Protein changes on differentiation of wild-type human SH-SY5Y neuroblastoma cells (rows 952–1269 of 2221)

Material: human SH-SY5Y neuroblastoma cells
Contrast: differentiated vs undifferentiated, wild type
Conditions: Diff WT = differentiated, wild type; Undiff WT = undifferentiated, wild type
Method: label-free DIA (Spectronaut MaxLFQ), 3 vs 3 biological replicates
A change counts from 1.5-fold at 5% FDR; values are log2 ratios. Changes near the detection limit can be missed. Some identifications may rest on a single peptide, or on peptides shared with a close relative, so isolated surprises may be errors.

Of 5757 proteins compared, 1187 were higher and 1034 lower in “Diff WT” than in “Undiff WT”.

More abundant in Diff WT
{"gene": "CCM2", "log2 fold change": "+1.4", "replicates agreeing": "3/3"}
{"gene": "ADD1", "log2 fold change": "+1.4", "replicates agreeing": "3/3"}
{"gene": "OGDH", "log2 fold change": "+1.4", "replicates agreeing": "3/3"}
{"gene": "PRXL2A", "log2 fold change": "+1.4", "replicates agreeing": "3/3"}
{"gene": "SLC25A22", "log2 fold change": "+1.4", "replicates agreeing": "3/3"}
{"gene": "H1-10", "log2 fold change": "+1.4", "replicates agreeing": "3/3"}
{"gene": "JUND", "log2 fold change": "+1.4", "replicates agreeing": "3/3"}
{"gene": "OPTN", "log2 fold change": "+1.4", "replicates agreeing": "3/3"}
{"gene": "POMP", "log2 fold change": "+1.4", "replicates agreeing": "3/3"}
{"gene": "APP", "log2 fold change": "+1.4", "replicates agreeing": "3/3"}
{"gene": "LIX1L", "log2 fold change": "+1.4", "replicates agreeing": "3/3"}
{"gene": "RBSN", "log2 fold change": "+1.4", "replicates agreeing": "3/3"}
{"gene": "DST", "log2 fold change": "+1.4", "replicates agreeing": "3/3"}
{"gene": "PPP1R9A", "log2 fold change": "+1.3", "replicates agreeing": "3/3"}
{"gene": "RAB2B", "log2 fold change": "+1.3", "replicates agreeing": "3/3"}
{"gene": "SYNRG", "log2 fold change": "+1.3", "replicates agreeing": "3/3"}
{"gene": "ZC2HC1A", "log2 fold change": "+1.3", "replicates agreeing": "3/3"}
{"gene": "TMEM205", "log2 fold change": "+1.3", "replicates agreeing": "3/3"}
{"gene": "DERPC", "log2 fold change": "+1.3", "replicates agreeing": "3/3"}
{"gene": "RAB8B", "log2 fold change": "+1.3", "replicates agreeing": "3/3"}
{"gene": "MTMR1", "log2 fold change": "+1.3", "replicates agreeing": "3/3"}
{"gene": "UBTD2", "log2 fold change": "+1.3", "replicates agreeing": "3/3"}
{"gene": "BCL2L1", "log2 fold change": "+1.3", "replicates agreeing": "3/3"}
{"gene": "FLYWCH2", "log2 fold change": "+1.3", "replicates agreeing": "3/3"}
{"gene": "TPP1", "log2 fold change": "+1.3", "replicates agreeing": "3/3"}
{"gene": "STRIP1", "log2 fold change": "+1.3", "replicates agreeing": "3/3"}
{"gene": "TUBB3", "log2 fold change": "+1.3", "replicates agreeing": "3/3"}
{"gene": "ATP6V1G1", "log2 fold change": "+1.3", "replicates agreeing": "3/3"}
{"gene": "DBT", "log2 fold change": "+1.3", "replicates agreeing": "3/3"}
{"gene": "PML", "log2 fold change": "+1.3", "replicates agreeing": "3/3"}
{"gene": "ARL14EP", "log2 fold change": "+1.3", "replicates agreeing": "3/3"}
{"gene": "DNAJC16", "log2 fold change": "+1.3", "replicates agreeing": "3/3"}
{"gene": "AMFR", "log2 fold change": "+1.3", "replicates agreeing": "2/2"}
{"gene": "PDZRN3", "log2 fold change": "+1.3", "replicates agreeing": "3/3"}
{"gene": "ATP6V0A1", "log2 fold change": "+1.3", "replicates agreeing": "3/3"}
{"gene": "UQCR10", "log2 fold change": "+1.3", "replicates agreeing": "3/3"}
{"gene": "AFDN", "log2 fold change": "+1.3", "replicates agreeing": "3/3"}
{"gene": "HP1BP3", "log2 fold change": "+1.3", "replicates agreeing": "3/3"}
{"gene": "ANKS1A", "log2 fold change": "+1.3", "replicates agreeing": "3/3"}
{"gene": "TOR2A", "log2 fold change": "+1.3", "replicates agreeing": "3/3"}
{"gene": "SLC25A1", "log2 fold change": "+1.3", "replicates agreeing": "3/3"}
{"gene": "RALGAPA1", "log2 fold change": "+1.3", "replicates agreeing": "3/3"}
{"gene": "OPN1SW", "log2 fold change": "+1.3", "replicates agreeing": "3/3"}
{"gene": "VPS37C", "log2 fold change": "+1.3", "replicates agreeing": "3/3"}
{"gene": "DDC", "log2 fold change": "+1.3", "replicates agreeing": "3/3"}
{"gene": "MAN2B1", "log2 fold change": "+1.3", "replicates agreeing": "3/3"}
{"gene": "ACYP1", "log2 fold change": "+1.3", "replicates agreeing": "3/3"}
{"gene": "ALDH1A3", "log2 fold change": "+1.3", "replicates agreeing": "3/3"}
{"gene": "TMLHE", "log2 fold change": "+1.3", "replicates agreeing": "3/3"}
{"gene": "INTS10", "log2 fold change": "+1.3", "replicates agreeing": "3/3"}
{"gene": "AKT3", "log2 fold change": "+1.3", "replicates agreeing": "3/3"}
{"gene": "SMG6", "log2 fold change": "+1.3", "replicates agreeing": "3/3"}
{"gene": "KIF3A", "log2 fold change": "+1.3", "replicates agreeing": "3/3"}
{"gene": "SETD7", "log2 fold change": "+1.3", "replicates agreeing": "2/2"}
{"gene": "ALG9", "log2 fold change": "+1.3", "replicates agreeing": "3/3"}
{"gene": "MAP4K4", "log2 fold change": "+1.3", "replicates agreeing": "3/3"}
{"gene": "PLXNA2", "log2 fold change": "+1.3", "replicates agreeing": "3/3"}
{"gene": "GDI1", "log2 fold change": "+1.3", "replicates agreeing": "3/3"}
{"gene": "ARL8A", "log2 fold change": "+1.3", "replicates agreeing": "3/3"}
{"gene": "STAU2", "log2 fold change": "+1.3", "replicates agreeing": "3/3"}
{"gene": "TPD52", "log2 fold change": "+1.3", "replicates agreeing": "3/3"}
{"gene": "HOMER3", "log2 fold change": "+1.3", "replicates agreeing": "3/3"}
{"gene": "UBAP1", "log2 fold change": "+1.3", "replicates agreeing": "2/2"}
{"gene": "IFT74", "log2 fold change": "+1.3", "replicates agreeing": "3/3"}
{"gene": "TOM1", "log2 fold change": "+1.3", "replicates agreeing": "3/3"}
{"gene": "HMGCS1", "log2 fold change": "+1.3", "replicates agreeing": "3/3"}
{"gene": "CXXC1", "log2 fold change": "+1.3", "replicates agreeing": "3/3"}
{"gene": "IFT22", "log2 fold change": "+1.3", "replicates agreeing": "3/3"}
{"gene": "BACC1", "log2 fold change": "+1.3", "replicates agreeing": "3/3"}
{"gene": "CPXM1", "log2 fold change": "+1.2", "replicates agreeing": "3/3"}
{"gene": "POLR3H", "log2 fold change": "+1.2", "replicates agreeing": "3/3"}
{"gene": "CDR2L", "log2 fold change": "+1.2", "replicates agreeing": "3/3"}
{"gene": "ZNF768", "log2 fold change": "+1.2", "replicates agreeing": "3/3"}
{"gene": "MACO1", "log2 fold change": "+1.2", "replicates agreeing": "3/3"}
{"gene": "ARMCX2", "log2 fold change": "+1.2", "replicates agreeing": "3/3"}
{"gene": "INTS5", "log2 fold change": "+1.2", "replicates agreeing": "3/3"}
{"gene": "PALM", "log2 fold change": "+1.2", "replicates agreeing": "3/3"}
{"gene": "BAD", "log2 fold change": "+1.2", "replicates agreeing": "3/3"}
{"gene": "RALGAPB", "log2 fold change": "+1.2", "replicates agreeing": "3/3"}
{"gene": "TAX1BP1", "log2 fold change": "+1.2", "replicates agreeing": "3/3"}
{"gene": "RTL8C", "log2 fold change": "+1.2", "replicates agreeing": "3/3"}
{"gene": "RAPH1", "log2 fold change": "+1.2", "replicates agreeing": "3/3"}
{"gene": "DPYSL4", "log2 fold change": "+1.2", "replicates agreeing": "3/3"}
{"gene": "GOLM2", "log2 fold change": "+1.2", "replicates agreeing": "3/3"}
{"gene": "CLGN", "log2 fold change": "+1.2", "replicates agreeing": "3/3"}
{"gene": "DNAJC5", "log2 fold change": "+1.2", "replicates agreeing": "3/3"}
{"gene": "YES1", "log2 fold change": "+1.2", "replicates agreeing": "3/3"}
{"gene": "GLB1", "log2 fold change": "+1.2", "replicates agreeing": "3/3"}
{"gene": "CEP170", "log2 fold change": "+1.2", "replicates agreeing": "3/3"}
{"gene": "DCP1B", "log2 fold change": "+1.2", "replicates agreeing": "3/3"}
{"gene": "SPAST", "log2 fold change": "+1.2", "replicates agreeing": "3/3"}
{"gene": "BNIP3L", "log2 fold change": "+1.2", "replicates agreeing": "3/3"}
{"gene": "GSR", "log2 fold change": "+1.2", "replicates agreeing": "3/3"}
{"gene": "FOXK2", "log2 fold change": "+1.2", "replicates agreeing": "3/3"}
{"gene": "CCDC71L", "log2 fold change": "+1.2", "replicates agreeing": "3/3"}
{"gene": "FMC1", "log2 fold change": "+1.2", "replicates agreeing": "3/3"}
{"gene": "SVIL", "log2 fold change": "+1.2", "replicates agreeing": "3/3"}
{"gene": "ETHE1", "log2 fold change": "+1.2", "replicates agreeing": "3/3"}
{"gene": "MAP1LC3B2/MAP1LC3B", "log2 fold change": "+1.2", "replicates agreeing": "3/3"}
{"gene": "PGS1", "log2 fold change": "+1.2", "replicates agreeing": "3/3"}
{"gene": "NME3", "log2 fold change": "+1.2", "replicates agreeing": "3/3"}
{"gene": "EPM2AIP1", "log2 fold change": "+1.2", "replicates agreeing": "3/3"}
{"gene": "ZNF512", "log2 fold change": "+1.2", "replicates agreeing": "3/3"}
{"gene": "IDH1", "log2 fold change": "+1.2", "replicates agreeing": "3/3"}
{"gene": "BCAS3", "log2 fold change": "+1.2", "replicates agreeing": "3/3"}
{"gene": "RAB3A", "log2 fold change": "+1.2", "replicates agreeing": "3/3"}
{"gene": "NIPSNAP3A", "log2 fold change": "+1.2", "replicates agreeing": "3/3"}
{"gene": "ATP8A1", "log2 fold change": "+1.2", "replicates agreeing": "3/3"}
{"gene": "UQCRQ", "log2 fold change": "+1.2", "replicates agreeing": "3/3"}
{"gene": "MAGEA3/MAGEA12", "log2 fold change": "+1.2", "replicates agreeing": "3/3"}
{"gene": "MAPK8", "log2 fold change": "+1.2", "replicates agreeing": "3/3"}
{"gene": "VEZT", "log2 fold change": "+1.2", "replicates agreeing": "3/3"}
{"gene": "CTTNBP2NL", "log2 fold change": "+1.2", "replicates agreeing": "3/3"}
{"gene": "POMGNT2", "log2 fold change": "+1.2", "replicates agreeing": "2/2"}
{"gene": "GSS", "log2 fold change": "+1.2", "replicates agreeing": "3/3"}
{"gene": "GAA", "log2 fold change": "+1.2", "replicates agreeing": "3/3"}
{"gene": "RAB39A", "log2 fold change": "+1.1", "replicates agreeing": "3/3"}
{"gene": "GPAT4", "log2 fold change": "+1.1", "replicates agreeing": "3/3"}
{"gene": "STRBP", "log2 fold change": "+1.1", "replicates agreeing": "3/3"}
{"gene": "TMSB4X", "log2 fold change": "+1.1", "replicates agreeing": "3/3"}
{"gene": "HMGA1", "log2 fold change": "+1.1", "replicates agreeing": "3/3"}
{"gene": "SLC25A24", "log2 fold change": "+1.1", "replicates agreeing": "3/3"}
{"gene": "TP53BP1", "log2 fold change": "+1.1", "replicates agreeing": "3/3"}
{"gene": "POU2F1", "log2 fold change": "+1.1", "replicates agreeing": "3/3"}
{"gene": "DNAJB5", "log2 fold change": "+1.1", "replicates agreeing": "3/3"}
{"gene": "MICAL3", "log2 fold change": "+1.1", "replicates agreeing": "3/3"}
{"gene": "GGPS1", "log2 fold change": "+1.1", "replicates agreeing": "3/3"}
{"gene": "RTCA", "log2 fold change": "+1.1", "replicates agreeing": "3/3"}
{"gene": "MAPK9", "log2 fold change": "+1.1", "replicates agreeing": "3/3"}
{"gene": "N4BP2", "log2 fold change": "+1.1", "replicates agreeing": "3/3"}
{"gene": "RHOC", "log2 fold change": "+1.1", "replicates agreeing": "3/3"}
{"gene": "RTN1", "log2 fold change": "+1.1", "replicates agreeing": "3/3"}
{"gene": "PHC1", "log2 fold change": "+1.1", "replicates agreeing": "3/3"}
{"gene": "H2AC4/H2AC11/H2AC7/…", "log2 fold change": "+1.1", "replicates agreeing": "2/2"}
{"gene": "PCCA", "log2 fold change": "+1.1", "replicates agreeing": "3/3"}
{"gene": "PCBP3", "log2 fold change": "+1.1", "replicates agreeing": "3/3"}
{"gene": "SLMAP", "log2 fold change": "+1.1", "replicates agreeing": "3/3"}
{"gene": "SLC12A9", "log2 fold change": "+1.1", "replicates agreeing": "3/3"}
{"gene": "KIFAP3", "log2 fold change": "+1.1", "replicates agreeing": "3/3"}
{"gene": "ZMIZ1", "log2 fold change": "+1.1", "replicates agreeing": "3/3"}
{"gene": "FNBP1L", "log2 fold change": "+1.1", "replicates agreeing": "3/3"}
{"gene": "GALNT2", "log2 fold change": "+1.1", "replicates agreeing": "3/3"}
{"gene": "ENO2", "log2 fold change": "+1.1", "replicates agreeing": "3/3"}
{"gene": "TTYH3", "log2 fold change": "+1.1", "replicates agreeing": "3/3"}
{"gene": "KIAA1549", "log2 fold change": "+1.1", "replicates agreeing": "3/3"}
{"gene": "PSMA5", "log2 fold change": "+1.1", "replicates agreeing": "3/3"}
{"gene": "CAMK1", "log2 fold change": "+1.1", "replicates agreeing": "3/3"}
{"gene": "CD164", "log2 fold change": "+1.1", "replicates agreeing": "2/2"}
{"gene": "LSM8", "log2 fold change": "+1.1", "replicates agreeing": "3/3"}
{"gene": "NUDT16L1", "log2 fold change": "+1.1", "replicates agreeing": "3/3"}
{"gene": "PAM", "log2 fold change": "+1.1", "replicates agreeing": "3/3"}
{"gene": "PSMB2", "log2 fold change": "+1.1", "replicates agreeing": "3/3"}
{"gene": "TTC5", "log2 fold change": "+1.1", "replicates agreeing": "3/3"}
{"gene": "GLUL", "log2 fold change": "+1.1", "replicates agreeing": "3/3"}
{"gene": "PODXL", "log2 fold change": "+1.1", "replicates agreeing": "3/3"}
{"gene": "TIMM10", "log2 fold change": "+1.1", "replicates agreeing": "3/3"}
{"gene": "MTG1", "log2 fold change": "+1.1", "replicates agreeing": "3/3"}
{"gene": "ALDH7A1", "log2 fold change": "+1.1", "replicates agreeing": "3/3"}
{"gene": "CMAS", "log2 fold change": "+1.1", "replicates agreeing": "3/3"}

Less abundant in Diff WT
{"symbol": "RPL37A", "log2 fold change": -1.2, "replicates agreeing": "3/3"}
{"symbol": "P3H4", "log2 fold change": -1.2, "replicates agreeing": "2/2"}
{"symbol": "FKBP4", "log2 fold change": -1.2, "replicates agreeing": "3/3"}
{"symbol": "MTHFD1", "log2 fold change": -1.2, "replicates agreeing": "3/3"}
{"symbol": "CRYZ", "log2 fold change": -1.2, "replicates agreeing": "3/3"}
{"symbol": "TUBB4A", "log2 fold change": -1.2, "replicates agreeing": "3/3"}
{"symbol": "PSMG3", "log2 fold change": -1.2, "replicates agreeing": "3/3"}
{"symbol": "CPNE2", "log2 fold change": -1.2, "replicates agreeing": "2/2"}
{"symbol": "PARVB", "log2 fold change": -1.1, "replicates agreeing": "3/3"}
{"symbol": "SRPRA", "log2 fold change": -1.1, "replicates agreeing": "3/3"}
{"symbol": "MT-CO3", "log2 fold change": -1.1, "replicates agreeing": "3/3"}
{"symbol": "GPD2", "log2 fold change": -1.1, "replicates agreeing": "3/3"}
{"symbol": "ZNHIT2", "log2 fold change": -1.1, "replicates agreeing": "3/3"}
{"symbol": "MRRF", "log2 fold change": -1.1, "replicates agreeing": "3/3"}
{"symbol": "NFATC2IP", "log2 fold change": -1.1, "replicates agreeing": "3/3"}
{"symbol": "SMC4", "log2 fold change": -1.1, "replicates agreeing": "3/3"}
{"symbol": "RRP12", "log2 fold change": -1.1, "replicates agreeing": "3/3"}
{"symbol": "COL6A2", "log2 fold change": -1.1, "replicates agreeing": "2/2"}
{"symbol": "ATP1A1", "log2 fold change": -1.1, "replicates agreeing": "3/3"}
{"symbol": "PACS1", "log2 fold change": -1.1, "replicates agreeing": "3/3"}
{"symbol": "TBRG4", "log2 fold change": -1.1, "replicates agreeing": "3/3"}
{"symbol": "SLC7A5", "log2 fold change": -1.1, "replicates agreeing": "3/3"}
{"symbol": "ANO6", "log2 fold change": -1.1, "replicates agreeing": "3/3"}
{"symbol": "EPB41L5", "log2 fold change": -1.1, "replicates agreeing": "3/3"}
{"symbol": "ZC3HAV1L", "log2 fold change": -1.1, "replicates agreeing": "3/3"}
{"symbol": "REEP6", "log2 fold change": -1.1, "replicates agreeing": "3/3"}
{"symbol": "SFXN2", "log2 fold change": -1.1, "replicates agreeing": "3/3"}
{"symbol": "UTP18", "log2 fold change": -1.1, "replicates agreeing": "3/3"}
{"symbol": "TONSL", "log2 fold change": -1.1, "replicates agreeing": "3/3"}
{"symbol": "FAM107B", "log2 fold change": -1.1, "replicates agreeing": "3/3"}
{"symbol": "UTP6", "log2 fold change": -1.1, "replicates agreeing": "3/3"}
{"symbol": "TGFB1I1", "log2 fold change": -1.1, "replicates agreeing": "2/2"}
{"symbol": "RCOR1", "log2 fold change": -1.1, "replicates agreeing": "3/3"}
{"symbol": "ERMP1", "log2 fold change": -1.1, "replicates agreeing": "3/3"}
{"symbol": "NDUFB6", "log2 fold change": -1.1, "replicates agreeing": "3/3"}
{"symbol": "CFAP99", "log2 fold change": -1.1, "replicates agreeing": "3/3"}
{"symbol": "DDX18", "log2 fold change": -1.1, "replicates agreeing": "3/3"}
{"symbol": "MCAT", "log2 fold change": -1.1, "replicates agreeing": "3/3"}
{"symbol": "PIGU", "log2 fold change": -1.1, "replicates agreeing": "3/3"}
{"symbol": "BYSL", "log2 fold change": -1.1, "replicates agreeing": "3/3"}
{"symbol": "TMEM115", "log2 fold change": -1.1, "replicates agreeing": "2/2"}
{"symbol": "DDX10", "log2 fold change": -1.1, "replicates agreeing": "3/3"}
{"symbol": "ERAL1", "log2 fold change": -1.1, "replicates agreeing": "3/3"}
{"symbol": "SUMF1", "log2 fold change": -1.1, "replicates agreeing": "2/2"}
{"symbol": "HLTF", "log2 fold change": -1.1, "replicates agreeing": "2/2"}
{"symbol": "SMC2", "log2 fold change": -1.1, "replicates agreeing": "3/3"}
{"symbol": "EIF2A", "log2 fold change": -1.1, "replicates agreeing": "3/3"}
{"symbol": "NEIL2", "log2 fold change": -1.1, "replicates agreeing": "2/2"}
{"symbol": "LDHB", "log2 fold change": -1.1, "replicates agreeing": "3/3"}
{"symbol": "COQ8B", "log2 fold change": -1.1, "replicates agreeing": "2/2"}
{"symbol": "PARG", "log2 fold change": -1.1, "replicates agreeing": "3/3"}
{"symbol": "MKRN2", "log2 fold change": -1.1, "replicates agreeing": "3/3"}
{"symbol": "TST", "log2 fold change": -1.1, "replicates agreeing": "3/3"}
{"symbol": "ADAM10", "log2 fold change": -1.1, "replicates agreeing": "3/3"}
{"symbol": "PSAT1", "log2 fold change": -1.1, "replicates agreeing": "3/3"}
{"symbol": "ETF1", "log2 fold change": -1.1, "replicates agreeing": "3/3"}
{"symbol": "RPL30", "log2 fold change": -1.1, "replicates agreeing": "3/3"}
{"symbol": "TSR1", "log2 fold change": -1.1, "replicates agreeing": "3/3"}
{"symbol": "GRSF1", "log2 fold change": -1.1, "replicates agreeing": "3/3"}
{"symbol": "CHAF1B", "log2 fold change": -1.1, "replicates agreeing": "3/3"}
{"symbol": "WDR43", "log2 fold change": -1.1, "replicates agreeing": "3/3"}
{"symbol": "UTP20", "log2 fold change": -1.1, "replicates agreeing": "3/3"}
{"symbol": "RPL36A", "log2 fold change": -1.1, "replicates agreeing": "3/3"}
{"symbol": "CALD1", "log2 fold change": -1.1, "replicates agreeing": "3/3"}
{"symbol": "PPIC", "log2 fold change": -1.1, "replicates agreeing": "3/3"}
{"symbol": "PUM3", "log2 fold change": -1.1, "replicates agreeing": "3/3"}
{"symbol": "ACSF2", "log2 fold change": -1.1, "replicates agreeing": "3/3"}
{"symbol": "NOA1", "log2 fold change": -1.1, "replicates agreeing": "3/3"}
{"symbol": "PLEC", "log2 fold change": -1.1, "replicates agreeing": "3/3"}
{"symbol": "DNAAF10", "log2 fold change": -1.1, "replicates agreeing": "3/3"}
{"symbol": "CHST14", "log2 fold change": -1.0, "replicates agreeing": "3/3"}
{"symbol": "NMD3", "log2 fold change": -1.0, "replicates agreeing": "3/3"}
{"symbol": "STAG2", "log2 fold change": -1.0, "replicates agreeing": "3/3"}
{"symbol": "BTF3", "log2 fold change": -1.0, "replicates agreeing": "3/3"}
{"symbol": "GEMIN4", "log2 fold change": -1.0, "replicates agreeing": "3/3"}
{"symbol": "DOCK6", "log2 fold change": -1.0, "replicates agreeing": "3/3"}
{"symbol": "MCTS1", "log2 fold change": -1.0, "replicates agreeing": "3/3"}
{"symbol": "RBMXL1", "log2 fold change": -1.0, "replicates agreeing": "3/3"}
{"symbol": "GULP1", "log2 fold change": -1.0, "replicates agreeing": "3/3"}
{"symbol": "NOC3L", "log2 fold change": -1.0, "replicates agreeing": "3/3"}
{"symbol": "LYRM4", "log2 fold change": -1.0, "replicates agreeing": "2/2"}
{"symbol": "TRMT11", "log2 fold change": -1.0, "replicates agreeing": "3/3"}
{"symbol": "POLR1E", "log2 fold change": -1.0, "replicates agreeing": "3/3"}
{"symbol": "TRAM1", "log2 fold change": -1.0, "replicates agreeing": "2/2"}
{"symbol": "NUMB", "log2 fold change": -1.0, "replicates agreeing": "3/3"}
{"symbol": "FANCD2", "log2 fold change": -1.0, "replicates agreeing": "3/3"}
{"symbol": "TWF1", "log2 fold change": -1.0, "replicates agreeing": "3/3"}
{"symbol": "RIF1", "log2 fold change": -1.0, "replicates agreeing": "3/3"}
{"symbol": "TACO1", "log2 fold change": -1.0, "replicates agreeing": "3/3"}
{"symbol": "EHBP1L1", "log2 fold change": -1.0, "replicates agreeing": "3/3"}
{"symbol": "ELAC2", "log2 fold change": -1.0, "replicates agreeing": "3/3"}
{"symbol": "RPS3", "log2 fold change": -1.0, "replicates agreeing": "3/3"}
{"symbol": "ALCAM", "log2 fold change": -1.0, "replicates agreeing": "3/3"}
{"symbol": "NDUFA11", "log2 fold change": -1.0, "replicates agreeing": "3/3"}
{"symbol": "SLC19A1", "log2 fold change": -1.0, "replicates agreeing": "3/3"}
{"symbol": "ALDH16A1", "log2 fold change": -1.0, "replicates agreeing": "3/3"}
{"symbol": "UGDH", "log2 fold change": -1.0, "replicates agreeing": "3/3"}
{"symbol": "TPX2", "log2 fold change": -1.0, "replicates agreeing": "3/3"}
{"symbol": "TRIO", "log2 fold change": -1.0, "replicates agreeing": "3/3"}
{"symbol": "ARHGEF1", "log2 fold change": -1.0, "replicates agreeing": "3/3"}
{"symbol": "NUP37", "log2 fold change": -1.0, "replicates agreeing": "3/3"}
{"symbol": "PRR3", "log2 fold change": -1.0, "replicates agreeing": "3/3"}
{"symbol": "RPIA", "log2 fold change": -1.0, "replicates agreeing": "3/3"}
{"symbol": "PLOD3", "log2 fold change": -1.0, "replicates agreeing": "3/3"}
{"symbol": "GNL3", "log2 fold change": -1.0, "replicates agreeing": "3/3"}
{"symbol": "CCDC59", "log2 fold change": -1.0, "replicates agreeing": "3/3"}
{"symbol": "MAGOH/MAGOHB", "log2 fold change": -1.0, "replicates agreeing": "3/3"}
{"symbol": "PRCP", "log2 fold change": -1.0, "replicates agreeing": "3/3"}
{"symbol": "GALM", "log2 fold change": -1.0, "replicates agreeing": "3/3"}
{"symbol": "IMP3", "log2 fold change": -1.0, "replicates agreeing": "3/3"}
{"symbol": "AATF", "log2 fold change": -1.0, "replicates agreeing": "3/3"}
{"symbol": "PROX1", "log2 fold change": -1.0, "replicates agreeing": "3/3"}
{"symbol": "VARS1", "log2 fold change": -1.0, "replicates agreeing": "3/3"}
{"symbol": "PDCD4", "log2 fold change": -1.0, "replicates agreeing": "3/3"}
{"symbol": "POLR1A", "log2 fold change": -1.0, "replicates agreeing": "3/3"}
{"symbol": "PPP6C", "log2 fold change": -1.0, "replicates agreeing": "3/3"}
{"symbol": "BICD2", "log2 fold change": -1.0, "replicates agreeing": "3/3"}
{"symbol": "QSOX2", "log2 fold change": -1.0, "replicates agreeing": "3/3"}
{"symbol": "ATIC", "log2 fold change": -1.0, "replicates agreeing": "3/3"}
{"symbol": "THY1", "log2 fold change": -1.0, "replicates agreeing": "3/3"}
{"symbol": "GPT2", "log2 fold change": -1.0, "replicates agreeing": "2/2"}
{"symbol": "CCT8", "log2 fold change": -1.0, "replicates agreeing": "3/3"}
{"symbol": "CUL4A", "log2 fold change": -1.0, "replicates agreeing": "3/3"}
{"symbol": "RRP8", "log2 fold change": -1.0, "replicates agreeing": "3/3"}
{"symbol": "TFB2M", "log2 fold change": -1.0, "replicates agreeing": "3/3"}
{"symbol": "LONRF2", "log2 fold change": -1.0, "replicates agreeing": "2/2"}
{"symbol": "NAA50", "log2 fold change": -1.0, "replicates agreeing": "3/3"}
{"symbol": "EEF2", "log2 fold change": -1.0, "replicates agreeing": "3/3"}
{"symbol": "BOP1", "log2 fold change": -1.0, "replicates agreeing": "3/3"}
{"symbol": "CTDSPL2", "log2 fold change": -1.0, "replicates agreeing": "3/3"}
{"symbol": "ASPH", "log2 fold change": -1.0, "replicates agreeing": "3/3"}
{"symbol": "TFAP2B", "log2 fold change": -1.0, "replicates agreeing": "3/3"}
{"symbol": "LTN1", "log2 fold change": -1.0, "replicates agreeing": "3/3"}
{"symbol": "SHMT1", "log2 fold change": -1.0, "replicates agreeing": "3/3"}
{"symbol": "RFC3", "log2 fold change": -1.0, "replicates agreeing": "3/3"}
{"symbol": "RWDD4", "log2 fold change": -1.0, "replicates agreeing": "3/3"}
{"symbol": "BET1", "log2 fold change": -1.0, "replicates agreeing": "3/3"}
{"symbol": "PFAS", "log2 fold change": -1.0, "replicates agreeing": "3/3"}
{"symbol": "RRP9", "log2 fold change": -1.0, "replicates agreeing": "3/3"}
{"symbol": "DNMT1", "log2 fold change": -1.0, "replicates agreeing": "3/3"}
{"symbol": "NME2", "log2 fold change": -1.0, "replicates agreeing": "3/3"}
{"symbol": "GNAI1", "log2 fold change": -1.0, "replicates agreeing": "3/3"}
{"symbol": "AIP", "log2 fold change": -1.0, "replicates agreeing": "3/3"}
{"symbol": "FHL3", "log2 fold change": -1.0, "replicates agreeing": "2/2"}
{"symbol": "CEP131", "log2 fold change": -1.0, "replicates agreeing": "3/3"}
{"symbol": "MCM6", "log2 fold change": -1.0, "replicates agreeing": "3/3"}
{"symbol": "ANLN", "log2 fold change": -1.0, "replicates agreeing": "3/3"}
{"symbol": "ISOC2", "log2 fold change": -1.0, "replicates agreeing": "3/3"}
{"symbol": "DIMT1", "log2 fold change": -1.0, "replicates agreeing": "3/3"}
{"symbol": "SLC29A1", "log2 fold change": -1.0, "replicates agreeing": "3/3"}
{"symbol": "EEF1D", "log2 fold change": -1.0, "replicates agreeing": "3/3"}
{"symbol": "PPA1", "log2 fold change": -1.0, "replicates agreeing": "3/3"}
{"symbol": "RPP25", "log2 fold change": -1.0, "replicates agreeing": "3/3"}
{"symbol": "TPM4", "log2 fold change": -1.0, "replicates agreeing": "3/3"}
{"symbol": "HELZ", "log2 fold change": -1.0, "replicates agreeing": "3/3"}
{"symbol": "GAB1", "log2 fold change": -1.0, "replicates agreeing": "3/3"}
{"symbol": "PA2G4", "log2 fold change": -1.0, "replicates agreeing": "3/3"}
{"symbol": "PELO", "log2 fold change": -0.9, "replicates agreeing": "3/3"}
{"symbol": "DHX37", "log2 fold change": -0.9, "replicates agreeing": "3/3"}